PC O-37:5

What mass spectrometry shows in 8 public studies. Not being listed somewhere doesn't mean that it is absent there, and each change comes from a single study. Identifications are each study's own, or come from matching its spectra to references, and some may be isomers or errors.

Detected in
* skeletal muscle (Danio rerio) | 1 study
* MIA PaCa-2 cells (Homo sapiens) | 1 study
* blood plasma (Homo sapiens) | 1 study
* adrenal gland (Mus musculus) | 1 study
* brain (Mus musculus) | 1 study
* lung (Mus musculus) | 1 study
* blood serum (Rattus norvegicus) | 1 study
* gastrocnemius muscle (Rattus norvegicus) | 1 study
* heart (Rattus norvegicus) | 1 study
* kidney (Rattus norvegicus) | 1 study
* lung (Rattus norvegicus) | 1 study
* liver (Rattus norvegicus) | 1 study
* blood plasma (Rattus norvegicus) | 1 study

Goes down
* whole-body Gclc knockout vs wild type, both tamoxifen-treated, in serum of adult mice: 2.6-fold (n=4)